Title: Rhbdd2 – Rhomboid domain containing 2 in Rattus norvegicus [D3ZQG3]

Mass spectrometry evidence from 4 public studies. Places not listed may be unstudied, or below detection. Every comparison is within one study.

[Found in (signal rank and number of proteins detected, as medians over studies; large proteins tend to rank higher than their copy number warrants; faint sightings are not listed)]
• nucleus accumbens; rank 3200 of 4600 (1 study)
• hippocampus; rank 4800 of 8500 (2 studies, 4400 to 5300)
• INS-1E cells; rank 6100 of 10000 (1 study)

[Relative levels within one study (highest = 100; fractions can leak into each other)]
• fractions of INS-1E cells: membranes 100, whole 34, nucleus 32

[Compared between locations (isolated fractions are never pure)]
• membrane fraction vs total lysate — Rattus norvegicus INS-1E cells — 2.5-fold higher (n=3)